## Cfhr2l1 – Cfh protein in Rattus norvegicus [Q5FVP9]

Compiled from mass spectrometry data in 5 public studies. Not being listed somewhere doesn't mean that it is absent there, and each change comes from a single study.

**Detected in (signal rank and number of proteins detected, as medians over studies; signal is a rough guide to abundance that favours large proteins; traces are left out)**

  blood plasma — #130 of 670 (2 studies)
  cerebrospinal fluid — #290 of 480 (1 study)
  kidney tubules — #3400 of 5900 (1 study)

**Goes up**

  3 h after oleic acid vs before treatment [lung tissue of rats]: 2.6-fold (n=3)
  6 h after oleic acid vs before treatment [lung tissue of rats]: 2.7-fold (n=3)